PITH domain-containing protein At3g04780 (At3g04780), Arabidopsis thaliana

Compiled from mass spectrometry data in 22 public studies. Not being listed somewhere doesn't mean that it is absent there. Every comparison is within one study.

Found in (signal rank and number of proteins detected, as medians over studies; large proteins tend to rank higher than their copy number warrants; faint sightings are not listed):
- seedling | no. 1800 of 5400 (7 studies, 1200 to 3300)
- dry seed | no. 1500 of 2800 (1 study)
- seed | no. 2900 of 7800 (1 study)
- whole plant | no. 2600 of 4900 (3 studies, 2500 to 2700)
- shoot | no. 2500 of 4400 (3 studies, 1300 to 3400)
- rosette | no. 2500 of 4000 (2 studies, 1400 to 3600)
- leaf | no. 2500 of 3700 (1 study)
- root | no. 3900 of 6600 (5 studies, 1000 to 4100)

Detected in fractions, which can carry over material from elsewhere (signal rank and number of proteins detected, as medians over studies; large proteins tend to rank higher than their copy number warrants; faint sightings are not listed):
- hypocotyl, cytosol | no. 580 of 2900 (1 study)
- cell suspension culture, soluble fraction | no. 1700 of 6000 (1 study)

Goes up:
- Arabidopsis thaliana Col-0 plants | nitrogen starvation vs control with nitrogen | 1.8-fold (n=4)
- Arabidopsis thaliana plants | nitrogen starvation vs control with nitrogen, in atg7 knockout | 1.5-fold (n=4)

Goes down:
- seeds of Arabidopsis thaliana accession Col-0 | imbibed (48 h) vs freshly harvested seeds, polysomal fraction | 10-fold (n=3)
- whole seedlings of Arabidopsis thaliana Col-0 grown 3 days in the dark | 48 h white light vs 0 h (etiolated) | 1.5-fold (n=3)
- whole seedlings of Arabidopsis thaliana Col-0 grown 3 days in the dark | 72 h white light vs 0 h (etiolated) | 2-fold (n=3)
- whole seedlings of Arabidopsis thaliana Col-0 grown 3 days in the dark | 96 h white light vs 0 h (etiolated) | 1.9-fold (n=3)